== Ixodes ricinus V5HC54 (Putative beta-spectrin) ==

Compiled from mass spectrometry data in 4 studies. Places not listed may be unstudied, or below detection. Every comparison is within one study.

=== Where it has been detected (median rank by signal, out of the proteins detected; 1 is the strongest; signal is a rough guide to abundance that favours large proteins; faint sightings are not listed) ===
- midgut | #86 of 810 (4 studies, 24 to 170)

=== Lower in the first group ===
- midgut of Ixodes ricinus nymphs | two days of feeding vs unfed | 2.2x (n=3)
- midgut of adult female Ixodes ricinus ticks | 1 day of feeding vs unfed | 1.7x (n=3)
- midgut of adult female Ixodes ricinus ticks | 3 days of feeding vs unfed | 2.3x (n=3)
- midgut of adult female Ixodes ricinus ticks | 4 days after detachment vs unfed | 3.4x (n=3)
- midgut of adult female Ixodes ricinus ticks | 6 days after detachment vs unfed | 3.5x (n=3)